**Proteins co-purifying with tagged human claudin-10b in dog MDCK-C7 kidney epithelial cells**

MDCK-C7 dog kidney epithelial cells were made to express human claudin-10b carrying an N-terminal yellow or cyan fluorescent protein tag, and the tagged protein was captured with an anti-GFP nanobody. The co-purifying proteins were measured by label-free mass spectrometry against pull-downs from cells expressing cytosolic GFP alone. Claudin-10b forms cation-selective paracellular channels in tight junctions, notably in the kidney.

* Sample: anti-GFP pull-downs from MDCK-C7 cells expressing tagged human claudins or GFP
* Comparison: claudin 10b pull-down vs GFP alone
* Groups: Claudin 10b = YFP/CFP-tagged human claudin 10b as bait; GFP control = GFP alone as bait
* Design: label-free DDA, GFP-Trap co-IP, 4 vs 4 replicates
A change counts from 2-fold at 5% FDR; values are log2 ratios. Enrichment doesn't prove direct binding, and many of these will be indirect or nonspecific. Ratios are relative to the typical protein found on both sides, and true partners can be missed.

Of 1967 proteins compared, 342 were enriched.

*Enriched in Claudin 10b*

| gene | protein name | organism | log2 ratio | consistent replicates |
| --- | --- | --- | --- | --- |
| CLDN10 | Claudin-10 | Homo sapiens | +7.8 | 4/4 |
| GLT8D1 | Glycosyltransferase 8 domain containing 1 | Canis lupus | +5.5 | 4/4 |
| TMEM45B | Transmembrane protein 45B | Canis lupus | +4.3 | 4/4 |
| SLC25A4 | Solute carrier family 25 member 4 | Canis lupus | +4.0 | 4/4 |
| HAX1 | HCLS1-associated protein X-1 | Canis lupus | +4.0 | 4/4 |
| DCAKD | Dephospho-CoA kinase domain containing | Canis lupus | +3.8 | 4/4 |
| SFXN3 | Sideroflexin | Canis lupus | +3.8 | 4/4 |
| TMEM126B | Transmembrane protein 126B | Canis lupus | +3.8 | 4/4 |
| STX17 | Syntaxin 17 | Canis lupus | +3.6 | 4/4 |
| TPP1 | Tripeptidyl-peptidase 1 | Canis lupus | +3.6 | 4/4 |
| SLC25A11 | Solute carrier family 25 member 11 | Canis lupus | +3.5 | 4/4 |
| ABCD3 | ATP binding cassette subfamily D member 3 | Canis lupus | +3.5 | 4/4 |
| SDF4 | Stromal cell derived factor 4 | Canis lupus | +3.4 | 4/4 |
| CLU | Clusterin | Canis lupus | +3.3 | 4/4 |
| GORASP2 | Golgi reassembly stacking protein 2 | Canis lupus | +3.3 | 4/4 |
| C20H19orf70 | MICOS complex subunit MIC13 | Canis lupus | +3.2 | 4/4 |
| DNAJB2 | Uncharacterized protein | Canis lupus | +3.2 | 4/4 |
| NDUFA9 | Uncharacterized protein | Canis lupus | +3.2 | 4/4 |
| DNAJB12 | Uncharacterized protein | Canis lupus | +3.2 | 4/4 |
| RNF5 | Ring finger protein 5 | Canis lupus | +3.1 | 4/4 |
| AKAP8 | A-kinase anchor protein 8 | Canis lupus | +3.1 | 4/4 |
| EMD | Emerin | Canis lupus | +3.0 | 4/4 |
| SLC25A19 | Solute carrier family 25 member 19 | Canis lupus | +3.0 | 4/4 |
| PARL | Presenilin associated rhomboid like | Canis lupus | +2.9 | 4/4 |
| SSR3 | Signal sequence receptor subunit 3 | Canis lupus | +2.9 | 4/4 |
| ATL2 | Atlastin GTPase 2 | Canis lupus | +2.9 | 4/4 |
| IMMT | MICOS complex subunit MIC60 | Canis lupus | +2.9 | 4/4 |
| TECR | Trans-2,3-enoyl-CoA reductase | Canis lupus | +2.7 | 4/4 |
| OAS2 | 2-5-oligoadenylate synthetase 2 | Canis lupus | +2.7 | 4/4 |
| DAAM1 | Dishevelled associated activator of morphogenesis 1 | Canis lupus | +2.7 | 4/4 |
| FURIN | Furin, paired basic amino acid cleaving enzyme | Canis lupus | +2.6 | 4/4 |
| ATAD3A | Uncharacterized protein | Canis lupus | +2.6 | 4/4 |
| PBXIP1 | PBX homeobox interacting protein 1 | Canis lupus | +2.6 | 4/4 |
| C15orf48 | Chromosome 15 open reading frame 48 | Canis lupus | +2.6 | 4/4 |
| DPM1 | Dolichyl-phosphate mannosyltransferase subunit 1, catalytic | Canis lupus | +2.6 | 4/4 |
| STOM | Stomatin | Canis lupus | +2.6 | 4/4 |
| UQCC3 | Ubiquinol-cytochrome c reductase complex assembly factor 3 | Canis lupus | +2.6 | 4/4 |
| TGFBR1 | Receptor protein serine/threonine kinase | Canis lupus | +2.6 | 4/4 |
| TIMM50 | Translocase of inner mitochondrial membrane 50 | Canis lupus | +2.5 | 4/4 |
| SLC5A6 | Solute carrier family 5 member 6 | Canis lupus | +2.5 | 4/4 |
| ATP6AP2 | ATPase H+ transporting accessory protein 2 | Canis lupus | +2.5 | 4/4 |
| CHCHD3 | MICOS complex subunit | Canis lupus | +2.5 | 4/4 |
| TIMM23B | Mitochondrial import inner membrane translocase subunit TIM23 | Canis lupus | +2.5 | 4/4 |
| AMFR | Autocrine motility factor receptor | Canis lupus | +2.5 | 4/4 |
| SLC30A9 | Solute carrier family 30 member 9 | Canis lupus | +2.5 | 4/4 |
| ETFA | Electron transfer flavoprotein subunit alpha | Canis lupus | +2.5 | 4/4 |
| B4GALT4 | Beta-1,4-galactosyltransferase 4 | Canis lupus | +2.5 | 4/4 |
| RAB25 | Ras-related protein Rab-25 | Canis lupus | +2.4 | 4/4 |
| SLC25A5 | Solute carrier family 25 member 5 | Canis lupus | +2.4 | 4/4 |
| LOC488767 | Uncharacterized protein | Canis lupus | +2.4 | 4/4 |
| TMX3 | Thioredoxin related transmembrane protein 3 | Canis lupus | +2.4 | 4/4 |
| SLC15A4 | Solute carrier family 15 member 4 | Canis lupus | +2.4 | 4/4 |
| CDH17 | Cadherin 17 | Canis lupus | +2.3 | 4/4 |
| SLC25A3 | Uncharacterized protein | Canis lupus | +2.3 | 4/4 |
| MRPL16 | Uncharacterized protein | Canis lupus | +2.3 | 4/4 |
| SQOR | Uncharacterized protein | Canis lupus | +2.3 | 4/4 |
| SLC25A13 | Solute carrier family 25 member 13 | Canis lupus | +2.3 | 4/4 |
| OXA1L | OXA1L, mitochondrial inner membrane protein | Canis lupus | +2.3 | 4/4 |
| ISG15 | ISG15 ubiquitin-like modifier | Canis lupus | +2.3 | 4/4 |
| FADS3 | Fatty acid desaturase 3 | Canis lupus | +2.3 | 4/4 |
| SDF2 | Stromal cell derived factor 2 | Canis lupus | +2.2 | 4/4 |
| SLC25A12 | Solute carrier family 25 member 12 | Canis lupus | +2.2 | 4/4 |
| AFG3L2 | AFG3 like matrix AAA peptidase subunit 2 | Canis lupus | +2.2 | 4/4 |
| SPNS1 | Sphingolipid transporter 1 (putative) | Canis lupus | +2.2 | 4/4 |
| SPG7 | SPG7, paraplegin matrix AAA peptidase subunit | Canis lupus | +2.2 | 4/4 |
| FAM162A | Family with sequence similarity 162 member A | Canis lupus | +2.2 | 4/4 |
| METTL7A | Methyltransferase like 7A | Canis lupus | +2.2 | 4/4 |
| TM9SF3 | Transmembrane 9 superfamily member | Canis lupus | +2.2 | 4/4 |
| ALG5 | ALG5, dolichyl-phosphate beta-glucosyltransferase | Canis lupus | +2.2 | 4/4 |
| CHPT1 | Choline phosphotransferase 1 | Canis lupus | +2.2 | 4/4 |
| CDC42EP1 | CDC42 effector protein 1 | Canis lupus | +2.1 | 4/4 |
| F1PP57 | Uncharacterized protein | Canis lupus | +2.1 | 4/4 |
| SLC2A1 | Solute carrier family 2 member 1 | Canis lupus | +2.1 | 4/4 |
| OCLN | Occludin | Canis lupus | +2.1 | 4/4 |
| E2R7F3 | Uncharacterized protein | Canis lupus | +2.1 | 4/4 |
| PLPP6 | Phospholipid phosphatase 6 | Canis lupus | +2.1 | 4/4 |
| ACOT13 | Acyl-CoA thioesterase 13 | Canis lupus | +2.1 | 4/4 |
| KDSR | 3-ketodihydrosphingosine reductase | Canis lupus | +2.1 | 4/4 |
| LMNB1 | Lamin B1 | Canis lupus | +2.1 | 4/4 |
| TMEM165 | Transmembrane protein 165 | Canis lupus | +2.0 | 4/4 |
| ABCA8 | ATP binding cassette subfamily A member 8 | Canis lupus | +2.0 | 4/4 |
| SLC33A1 | Solute carrier family 33 member 1 | Canis lupus | +2.0 | 4/4 |
| LPGAT1 | Lysophosphatidylglycerol acyltransferase 1 | Canis lupus | +2.0 | 4/4 |
| TMEM120A | Transmembrane protein 120A | Canis lupus | +2.0 | 4/4 |
| SMPD4 | Sphingomyelin phosphodiesterase 4 | Canis lupus | +2.0 | 4/4 |
| LBR | Lamin B receptor | Canis lupus | +2.0 | 4/4 |
| ATP5F1A | ATP synthase subunit alpha | Canis lupus | +1.9 | 4/4 |
| ABCB8 | ATP binding cassette subfamily B member 8 | Canis lupus | +1.9 | 4/4 |
| SLC25A6 | Solute carrier family 25 member 6 | Canis lupus | +1.9 | 4/4 |
| ORMDL2 | ORM1-like protein | Canis lupus | +1.9 | 4/4 |
| DNAJA3 | DnaJ heat shock protein family (Hsp40) member A3 | Canis lupus | +1.9 | 4/4 |
| ARL8B | ADP ribosylation factor like GTPase 8B | Canis lupus | +1.9 | 4/4 |
| C2CD2 | C2 calcium dependent domain containing 2 | Canis lupus | +1.9 | 4/4 |
| C11H5orf15 | Chromosome 11 C5orf15 homolog | Canis lupus | +1.9 | 4/4 |
| DNAJB11 | DnaJ homolog subfamily B member 11 | Canis lupus | +1.9 | 4/4 |
| FA2H | Fatty acid 2-hydroxylase | Canis lupus | +1.9 | 4/4 |
| RAP2C | RAP2C, member of RAS oncogene family | Canis lupus | +1.9 | 4/4 |
| CPT1A | Carnitine palmitoyltransferase 1A | Canis lupus | +1.9 | 4/4 |
| NDUFB11 | NADH:ubiquinone oxidoreductase subunit B11 | Canis lupus | +1.9 | 4/4 |
| ATL3 | Atlastin GTPase 3 | Canis lupus | +1.8 | 4/4 |
| SSR4 | Signal sequence receptor subunit 4 | Canis lupus | +1.8 | 4/4 |
| SLC25A1 | Solute carrier family 25 member 1 | Canis lupus | +1.8 | 4/4 |
| CDIPT | CDP-diacylglycerol--inositol 3-phosphatidyltransferase | Canis lupus | +1.8 | 4/4 |
| ATP2B1 | Calcium-transporting ATPase | Canis lupus | +1.8 | 4/4 |
| STX8 | Syntaxin 8 | Canis lupus | +1.8 | 4/4 |
| UQCRQ | Ubiquinol-cytochrome c reductase complex III subunit VII | Canis lupus | +1.8 | 4/4 |
| APMAP | Adipocyte plasma membrane associated protein | Canis lupus | +1.8 | 4/4 |
| SEC61A1 | Protein transport protein Sec61 subunit alpha isoform 1 | Canis lupus | +1.8 | 4/4 |
| CKAP4 | Cytoskeleton associated protein 4 | Canis lupus | +1.8 | 4/4 |
| CHP1 | Calcineurin like EF-hand protein 1 | Canis lupus | +1.7 | 4/4 |
| HSD17B12 | Hydroxysteroid 17-beta dehydrogenase 12 | Canis lupus | +1.7 | 4/4 |
| NNT | Nicotinamide nucleotide transhydrogenase | Canis lupus | +1.7 | 4/4 |
| SLC5A3 | Sodium/myo-inositol cotransporter | Canis lupus | +1.7 | 4/4 |
| CEPT1 | Choline/ethanolamine phosphotransferase 1 | Canis lupus | +1.7 | 4/4 |
| MGARP | Mitochondria localized glutamic acid rich protein | Canis lupus | +1.7 | 4/4 |
| GPAT3 | Glycerol-3-phosphate acyltransferase 3 | Canis lupus | +1.7 | 4/4 |
| ETFB | Electron transfer flavoprotein subunit beta | Canis lupus | +1.7 | 4/4 |
| GPX8 | Glutathione peroxidase | Canis lupus | +1.7 | 4/4 |
| TMEM33 | Transmembrane protein 33 | Canis lupus | +1.7 | 4/4 |
| FAR2 | Fatty acyl-CoA reductase | Canis lupus | +1.7 | 4/4 |
| IL1RAP | Interleukin 1 receptor accessory protein | Canis lupus | +1.7 | 4/4 |
| LNPEP | Leucyl and cystinyl aminopeptidase | Canis lupus | +1.7 | 4/4 |
| DHCR7 | 7-dehydrocholesterol reductase | Canis lupus | +1.7 | 4/4 |
| SUCLG2 | Succinate--CoA ligase | Canis lupus | +1.6 | 4/4 |
| LPCAT4 | Lysophosphatidylcholine acyltransferase 4 | Canis lupus | +1.6 | 4/4 |
| PIGX | Phosphatidylinositol glycan anchor biosynthesis class X | Canis lupus | +1.6 | 4/4 |
| RAB19 | RAB19, member RAS oncogene family | Canis lupus | +1.6 | 4/4 |
| BDH1 | 3-hydroxybutyrate dehydrogenase 1 | Canis lupus | +1.6 | 4/4 |
| CALU | Uncharacterized protein | Canis lupus | +1.6 | 4/4 |
| GGT6 | Gamma-glutamyltransferase 6 | Canis lupus | +1.6 | 4/4 |
| ATP2A2 | Sarcoplasmic/endoplasmic reticulum calcium ATPase 2 | Canis lupus | +1.6 | 4/4 |
| COX4I1 | Cytochrome c oxidase subunit 4I1 | Canis lupus | +1.6 | 4/4 |
| NUP205 | Nucleoporin 205 | Canis lupus | +1.6 | 4/4 |
| FLOT1 | Flotillin 1 | Canis lupus | +1.6 | 4/4 |
| PTDSS1 | Phosphatidylserine synthase 1 | Canis lupus | +1.6 | 4/4 |
| SEC61G | Protein transport protein Sec61 subunit gamma | Canis lupus | +1.6 | 4/4 |
| ESYT2 | Extended synaptotagmin 2 | Canis lupus | +1.6 | 4/4 |
| RAB18 | RAB18, member RAS oncogene family | Canis lupus | +1.6 | 4/4 |
| SPINT2 | Serine peptidase inhibitor, Kunitz type 2 | Canis lupus | +1.6 | 4/4 |
| CCDC47 | Coiled-coil domain containing 47 | Canis lupus | +1.6 | 4/4 |
| PYCR1 | Pyrroline-5-carboxylate reductase | Canis lupus | +1.6 | 4/4 |
| FAF2 | Fas associated factor family member 2 | Canis lupus | +1.6 | 4/4 |
| PPM1K | Protein phosphatase, Mg2+/Mn2+ dependent 1K | Canis lupus | +1.6 | 4/4 |
| PGRMC1 | Progesterone receptor membrane component 1 | Canis lupus | +1.5 | 4/4 |
| OCIAD1 | OCIA domain containing 1 | Canis lupus | +1.5 | 4/4 |
| DHRS13 | Dehydrogenase/reductase 13 | Canis lupus | +1.5 | 4/4 |
| SLC20A1 | Phosphate transporter | Canis lupus | +1.5 | 4/4 |
| RAB9A | Ras-related protein Rab-9A | Canis lupus | +1.5 | 4/4 |
| ATP13A2 | Cation-transporting ATPase | Canis lupus | +1.5 | 4/4 |
| CERS3 | Ceramide synthase 3 | Canis lupus | +1.5 | 4/4 |
| ABCB10 | ATP binding cassette subfamily B member 10 | Canis lupus | +1.5 | 4/4 |
| OAS1 | 2-5-oligoadenylate synthetase 1 | Canis lupus | +1.5 | 4/4 |
| ACAD11 | Acyl-CoA dehydrogenase family member 11 | Canis lupus | +1.5 | 4/4 |
| TRAM1 | Translocating chain-associated membrane protein 1 | Canis lupus | +1.5 | 4/4 |
| SDF2L1 | Stromal cell derived factor 2 like 1 | Canis lupus | +1.5 | 4/4 |
| MTX1 | Metaxin 1 | Canis lupus | +1.5 | 4/4 |
| FAR1 | Fatty acyl-CoA reductase | Canis lupus | +1.5 | 4/4 |
| RAB43 | RAB43, member RAS oncogene family | Canis lupus | +1.5 | 4/4 |
| ASPH | Aspartate beta-hydroxylase | Canis lupus | +1.5 | 4/4 |
| NDUFA6 | NADH:ubiquinone oxidoreductase subunit A6 | Canis lupus | +1.4 | 4/4 |
| YME1L1 | YME1 like 1 ATPase | Canis lupus | +1.4 | 4/4 |
| CDC42 | Cell division control protein 42 homolog | Canis lupus | +1.4 | 4/4 |
| PREB | Prolactin regulatory element binding | Canis lupus | +1.4 | 4/4 |
| ACSL1 | Acyl-CoA synthetase long chain family member 1 | Canis lupus | +1.4 | 4/4 |
| SLC25A25 | Solute carrier family 25 member 25 | Canis lupus | +1.4 | 4/4 |
| APP | Amyloid-beta A4 protein | Canis lupus | +1.4 | 4/4 |
| SLC25A18 | Solute carrier family 25 member 18 | Canis lupus | +1.4 | 4/4 |
| HSD3B7 | Hydroxy-delta-5-steroid dehydrogenase, 3 beta- and steroid delta-isomerase 7 | Canis lupus | +1.4 | 4/4 |
| F1Q2N5 | Glutamate dehydrogenase | Canis lupus | +1.4 | 4/4 |
| CERS2 | Ceramide synthase 2 | Canis lupus | +1.4 | 4/4 |
| RAB5A | Ras-related protein Rab-5A | Canis lupus | +1.4 | 4/4 |
| SUCLA2 | Succinate--CoA ligase | Canis lupus | +1.4 | 4/4 |
| RAB27A | Ras-related protein Rab-27A | Canis lupus | +1.4 | 4/4 |
| TMEM41B | Transmembrane protein 41B | Canis lupus | +1.4 | 4/4 |
| TMEM209 | Transmembrane protein 209 | Canis lupus | +1.4 | 4/4 |
| TMEM199 | Transmembrane protein 199 | Canis lupus | +1.4 | 4/4 |
| RPN2 | Dolichyl-diphosphooligosaccharide--protein glycosyltransferase subunit 2 | Canis lupus | +1.4 | 4/4 |
| TJP1 | Tight junction protein 1 | Canis lupus | +1.4 | 4/4 |
| HK1 | Hexokinase 1 | Canis lupus | +1.4 | 4/4 |
| SLC39A6 | Solute carrier family 39 member 6 | Canis lupus | +1.4 | 4/4 |
| RAP2B | RAP2B, member of RAS oncogene family | Canis lupus | +1.3 | 4/4 |
| FADS1 | Fatty acid desaturase 1 | Canis lupus | +1.3 | 4/4 |
| RHOG | Ras homolog family member G | Canis lupus | +1.3 | 4/4 |
| PC | Pyruvate carboxylase | Canis lupus | +1.3 | 4/4 |
| COX5A | Uncharacterized protein | Canis lupus | +1.3 | 4/4 |
| SLC1A5 | Amino acid transporter | Canis lupus | +1.3 | 4/4 |
| MT-ATP8 | ATP synthase F(0) complex subunit 8 | Canis lupus | +1.3 | 4/4 |
| B4GALT3 | Beta-1,4-galactosyltransferase 3 | Canis lupus | +1.3 | 4/4 |
| NIPSNAP1 | Nipsnap homolog 1 | Canis lupus | +1.3 | 4/4 |
| CLPB | ClpB homolog, mitochondrial AAA ATPase chaperonin | Canis lupus | +1.3 | 4/4 |
| DDOST | Dolichyl-diphosphooligosaccharide--protein glycosyltransferase 48 kDa subunit | Canis lupus | +1.3 | 4/4 |
| SLC3A2 | Uncharacterized protein | Canis lupus | +1.3 | 4/4 |
| RDH13 | Retinol dehydrogenase 13 | Canis lupus | +1.3 | 4/4 |
| ALDH1L2 | 10-formyltetrahydrofolate dehydrogenase | Canis lupus | +1.3 | 4/4 |
| NDUFB10 | NADH:ubiquinone oxidoreductase subunit B10 | Canis lupus | +1.3 | 4/4 |
| ABHD12 | Abhydrolase domain containing 12 | Canis lupus | +1.3 | 4/4 |
| DERL2 | Derlin | Canis lupus | +1.3 | 4/4 |
| ALG2 | ALG2, alpha-1,3/1,6-mannosyltransferase | Canis lupus | +1.3 | 4/4 |
| DNAJC19 | DnaJ heat shock protein family (Hsp40) member C19 | Canis lupus | +1.3 | 4/4 |
| ABLIM1 | Actin binding LIM protein 1 | Canis lupus | +1.3 | 4/4 |
| CERS4 | Ceramide synthase 4 | Canis lupus | +1.3 | 4/4 |
| SERAC1 | Serine active site containing 1 | Canis lupus | +1.3 | 4/4 |
| LAMTOR1 | Late endosomal/lysosomal adaptor, MAPK and MTOR activator 1 | Canis lupus | +1.2 | 4/4 |
| SLC4A2 | Anion exchange protein | Canis lupus | +1.2 | 4/4 |
| ERN1 | Endoplasmic reticulum to nucleus signaling 1 | Canis lupus | +1.2 | 4/4 |
| YIPF4 | Protein YIPF | Canis lupus | +1.2 | 4/4 |
| CCDC56 | Uncharacterized protein | Canis lupus | +1.2 | 4/4 |
| DHRS7B | Dehydrogenase/reductase 7B | Canis lupus | +1.2 | 4/4 |
| NLRX1 | NLR family member X1 | Canis lupus | +1.2 | 4/4 |
| J9NYV2 | Uncharacterized protein | Canis lupus | +1.2 | 4/4 |
| ATP5F1C | ATP synthase subunit gamma | Canis lupus | +1.2 | 4/4 |
| SEC22B | Uncharacterized protein | Canis lupus | +1.2 | 4/4 |
| TOR1AIP2 | Uncharacterized protein | Canis lupus | +1.2 | 4/4 |
| TEX264 | Testis expressed 264 | Canis lupus | +1.2 | 4/4 |
| NCLN | Nicalin | Canis lupus | +1.2 | 4/4 |
| PNPLA6 | Patatin like phospholipase domain containing 6 | Canis lupus | +1.2 | 4/4 |
| ABCB7 | ATP binding cassette subfamily B member 7 | Canis lupus | +1.2 | 4/4 |
| VAT1 | Vesicle amine transport 1 | Canis lupus | +1.2 | 4/4 |
| NPR3 | Natriuretic peptide receptor 3 | Canis lupus | +1.2 | 4/4 |
| DYNC1H1 | Dynein cytoplasmic 1 heavy chain 1 | Canis lupus | +1.2 | 4/4 |
| AGPAT2 | 1-acyl-sn-glycerol-3-phosphate acyltransferase | Canis lupus | +1.2 | 4/4 |
| CPD | Carboxypeptidase D | Canis lupus | +1.2 | 4/4 |
| J9NZA4 | Uncharacterized protein | Canis lupus | +1.2 | 3/3 |
| ALDH3B1 | Aldehyde dehydrogenase | Canis lupus | +1.2 | 4/4 |
| NRP2 | Neuropilin | Canis lupus | +1.2 | 4/4 |
| AGPAT4 | 1-acylglycerol-3-phosphate O-acyltransferase 4 | Canis lupus | +1.2 | 4/4 |
| FASTKD5 | FAST kinase domains 5 | Canis lupus | +1.2 | 4/4 |
| RBM3 | Uncharacterized protein | Canis lupus | +1.2 | 4/4 |
| RAB31 | RAB31, member RAS oncogene family | Canis lupus | +1.2 | 4/4 |
| LNPK | Lunapark, ER junction formation factor | Canis lupus | +1.2 | 4/4 |
| SPTLC3 | Serine palmitoyltransferase long chain base subunit 3 | Canis lupus | +1.1 | 4/4 |
| DGAT1 | O-acyltransferase | Canis lupus | +1.1 | 4/4 |
| RHOT1 | Mitochondrial Rho GTPase | Canis lupus | +1.1 | 4/4 |
| SUN1 | Sad1 and UNC84 domain containing 1 | Canis lupus | +1.1 | 4/4 |
| PISD | Phosphatidylserine decarboxylase proenzyme, mitochondrial | Canis lupus | +1.1 | 4/4 |
| GALNT2 | Polypeptide N-acetylgalactosaminyltransferase | Canis lupus | +1.1 | 4/4 |
| RRAS2 | RAS related 2 | Canis lupus | +1.1 | 4/4 |
| RETSAT | Retinol saturase | Canis lupus | +1.1 | 4/4 |
| CYC1 | Cytochrome c1 | Canis lupus | +1.1 | 4/4 |
| ADGRE5 | Adhesion G protein-coupled receptor E5 | Canis lupus | +1.1 | 4/4 |
| AUP1 | AUP1, lipid droplet regulating VLDL assembly factor | Canis lupus | +1.1 | 4/4 |
| CHST14 | Carbohydrate sulfotransferase | Canis lupus | +1.1 | 4/4 |
| AIFM1 | Apoptosis inducing factor mitochondria associated 1 | Canis lupus | +1.1 | 4/4 |
| IDH2 | Isocitrate dehydrogenase | Canis lupus | +1.1 | 4/4 |
| E2QV49 | Uncharacterized protein | Canis lupus | +1.1 | 4/4 |
| DERA | Deoxyribose-phosphate aldolase | Canis lupus | +1.1 | 4/4 |
| RFFL | Uncharacterized protein | Canis lupus | +1.1 | 4/4 |
| ACAA2 | Acetyl-CoA acyltransferase 2 | Canis lupus | +1.1 | 4/4 |
| SLMAP | Sarcolemma associated protein | Canis lupus | +1.1 | 4/4 |
| PON2 | Serum paraoxonase/arylesterase 2 | Canis lupus | +1.1 | 4/4 |
| CLPP | ATP-dependent Clp protease proteolytic subunit | Canis lupus | +1.1 | 4/4 |
| UQCRH | Cytochrome b-c1 complex subunit 6 | Canis lupus | +1.1 | 4/4 |
| MPP7 | Membrane palmitoylated protein 7 | Canis lupus | +1.1 | 4/4 |
| RAB5B | RAB5B, member RAS oncogene family | Canis lupus | +1.1 | 4/4 |
| ABHD16A | Abhydrolase domain containing 16A | Canis lupus | +1.1 | 4/4 |
| GLTP | Uncharacterized protein | Canis lupus | +1.0 | 4/4 |
| DHCR24 | 24-dehydrocholesterol reductase | Canis lupus | +1.0 | 4/4 |
| LOC489992 | Uncharacterized protein | Canis lupus | +1.0 | 4/4 |
| FKBP11 | Peptidylprolyl isomerase | Canis lupus | +1.0 | 4/4 |
| GOT2 | Aspartate aminotransferase | Canis lupus | +1.0 | 4/4 |
| HSD17B7 | Hydroxysteroid 17-beta dehydrogenase 7 | Canis lupus | +1.0 | 4/4 |
| DNAJA1 | DnaJ heat shock protein family (Hsp40) member A1 | Canis lupus | +1.0 | 4/4 |
| TBRG4 | Transforming growth factor beta regulator 4 | Canis lupus | +1.0 | 4/4 |
| CLDN3 | Claudin-3 | Canis lupus | +1.0 | 4/4 |
| J9NZZ6 | Uncharacterized protein | Canis lupus | +1.0 | 4/4 |
| SLC27A4 | Solute carrier family 27 member 4 | Canis lupus | +1.0 | 4/4 |
| F1PKU9 | Cytochrome c oxidase subunit 6C | Canis lupus | +1.0 | 4/4 |
| CYP27C1 | Cytochrome P450 family 27 subfamily C member 1 | Canis lupus | +1.0 | 4/4 |
| SYNJ2BP | Uncharacterized protein | Canis lupus | +1.0 | 4/4 |
| TMED10 | Transmembrane p24 trafficking protein 10 | Canis lupus | +1.0 | 4/4 |
| CLPX | Caseinolytic mitochondrial matrix peptidase chaperone subunit | Canis lupus | +1.0 | 4/4 |
| CDKAL1 | CDK5 regulatory subunit-associated protein 1-like 1 | Canis lupus | +1.0 | 4/4 |
| RAB6A | Uncharacterized protein | Canis lupus | +1.0 | 4/4 |
| HSD17B10 | Hydroxysteroid 17-beta dehydrogenase 10 | Canis lupus | +1.0 | 4/4 |
| ZFPL1 | Zinc finger protein like 1 | Canis lupus | +1.0 | 4/4 |

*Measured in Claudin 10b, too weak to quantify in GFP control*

| gene name | description | replicates detected |
| --- | --- | --- |
| SLC7A5 | Solute carrier family 7 member 5 | 4/4 |
| RBFOX2 | RNA binding protein fox-1 homolog | 4/4 |
| TIMM21 | Translocase of inner mitochondrial membrane 21 | 4/4 |
| SLC38A10 | Solute carrier family 38 member 10 | 4/4 |
| MPPE1 | Metallophosphoesterase 1 | 4/4 |
| TVP23B | Golgi apparatus membrane protein TVP23 homolog | 4/4 |
| RHOC | Uncharacterized protein | 4/4 |
| SLC25A42 | Solute carrier family 25 member 42 | 4/4 |
| C4H1orf198 | Chromosome 4 C1orf198 homolog | 4/4 |
| NRP1 | Neuropilin | 4/4 |
| RABL3 | RAB, member of RAS oncogene family like 3 | 4/4 |
| TIMM9 | Translocase of inner mitochondrial membrane 9 | 4/4 |
| SLC25A21 | Solute carrier family 25 member 21 | 4/4 |
| LMAN2 | Vesicular integral-membrane protein VIP36 | 4/4 |
| VTI1B | Vesicle transport through interaction with t-SNAREs 1B | 4/4 |
| CIB1 | Calcium and integrin binding 1 | 4/4 |
| HIP1R | Huntingtin interacting protein 1 related | 4/4 |
| EFR3A | EFR3 homolog A | 4/4 |
| CAPN2 | Calpain 2 | 4/4 |
| SLC25A16 | Solute carrier family 25 member 16 | 4/4 |
| MAIP1 | Uncharacterized protein | 4/4 |
| LOC480667 | alpha-1,2-Mannosidase | 4/4 |
| SLC1A4 | Solute carrier family 1 member 4 | 4/4 |
| FAM3C | Family with sequence similarity 3 member C | 4/4 |
| COX18 | COX18, cytochrome c oxidase assembly factor | 4/4 |
| MGAT4B | Mannosyl (alpha-1,3-)-glycoprotein beta-1,4-N-acetylglucosaminyltransferase, isozyme B | 4/4 |
| STX16 | Uncharacterized protein | 4/4 |
| MANSC1 | MANSC domain containing 1 | 4/4 |
| PCYT1A | Phosphate cytidylyltransferase 1, choline, alpha | 4/4 |
| SFXN4 | Sideroflexin 4 | 4/4 |
| TMEM126A | Transmembrane protein 126A | 4/4 |
| SLC25A40 | Uncharacterized protein | 4/4 |
| EVI2B | Ecotropic viral integration site 2B | 4/4 |
| ACBD5 | Acyl-CoA-binding domain-containing protein 5 | 4/4 |
| PIEZO1 | Piezo-type mechanosensitive ion channel component | 4/4 |
| SLC16A1 | Solute carrier family 16 member 1 | 4/4 |
| DNAJB14 | Uncharacterized protein | 4/4 |
| ITM2C | Integral membrane protein 2C | 4/4 |
| ANKRD13A | Ankyrin repeat domain 13A | 4/4 |
| PPP1R15B | Protein phosphatase 1 regulatory subunit 15B | 4/4 |
| CDCP1 | CUB domain containing protein 1 | 4/4 |
| RIF1 | Replication timing regulatory factor 1 | 4/4 |
| TMEM242 | Transmembrane protein 242 | 4/4 |
| GPR180 | G protein-coupled receptor 180 | 4/4 |
| DPAGT1 | Dolichyl-phosphate N-acetylglucosaminephosphotransferase 1 | 4/4 |
| NDUFB4 | NADH:ubiquinone oxidoreductase subunit B4 | 4/4 |
| SARAF | Store-operated calcium entry associated regulatory factor | 4/4 |
| SMIM20 | Small integral membrane protein 20 | 4/4 |
| COG3 | Component of oligomeric golgi complex 3 | 4/4 |
| F1P8Y2 | MICOS complex subunit | 4/4 |
| MARVELD3 | MARVEL domain containing 3 | 4/4 |
| MTOR | Serine/threonine-protein kinase mTOR | 4/4 |
| PNPLA7 | Patatin like phospholipase domain containing 7 | 4/4 |
| CLDN6 | Claudin | 4/4 |
| MAN1A2 | alpha-1,2-Mannosidase | 4/4 |
| ERBIN | Erbb2 interacting protein | 4/4 |
| TKT | Transketolase | 4/4 |
| ATL1 | Atlastin GTPase 1 | 4/4 |
| ABCC10 | ATP binding cassette subfamily C member 10 | 4/4 |
| ABCD1 | ATP binding cassette subfamily D member 1 | 4/4 |
| GPRC5A | G protein-coupled receptor class C group 5 member A | 4/4 |
| RNF149 | Ring finger protein 149 | 4/4 |
| SLC25A15 | Solute carrier family 25 member 15 | 4/4 |
| GPAT4 | Glycerol-3-phosphate acyltransferase 4 | 4/4 |
| DGKE | Diacylglycerol kinase | 4/4 |
| CDH6 | Cadherin 6 | 4/4 |
| AKAP8L | A-kinase anchoring protein 8 like | 4/4 |

Claudin-10 itself is by far the most enriched protein, confirming capture of the bait. Among the other enriched proteins are mitochondrial inner membrane components (SLC25A4, SLC25A11, TMEM126B, MIC60/IMMT, MIC13) and ER membrane proteins such as SSR3, atlastin-2 and TECR. Such organelle membrane proteins often co-purify with overexpressed membrane baits when the control is a soluble protein. The interferon-induced proteins OAS2 and ISG15 are also raised.